## Drosophila melanogaster FI21439p1 (Dmel\CG3520) [Q9W1Q5]

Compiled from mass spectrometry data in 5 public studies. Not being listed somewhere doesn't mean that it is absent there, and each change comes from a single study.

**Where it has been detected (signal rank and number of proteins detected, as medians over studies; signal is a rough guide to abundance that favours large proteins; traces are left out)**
* S2R+ cells | #1400 of 4200 (1 study)
* testis | #2900 of 5700 (1 study)

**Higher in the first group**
* POLγ exonuclease-deficient mtDNA mutator vs tamas wild-type control — fat body of third instar Drosophila melanogaster larvae — 3-fold (n=4)
* P. entomophila infection (16 h) vs uninfected — dissected guts of adult female Drosophila melanogaster — 2.6-fold (n=5)
* POLγ exonuclease-deficient mtDNA mutator vs tamas wild-type control — whole third instar Drosophila melanogaster larvae — 1.7-fold (n=4)

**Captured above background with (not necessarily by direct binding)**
* detour:GFP pull-down vs GFP alone — anti-GFP pull-downs from Drosophila S2 cells vs anti-GFP pull-downs from Drosophila S2 cells expressing GFP — quantified only in detour:GFP (n=3)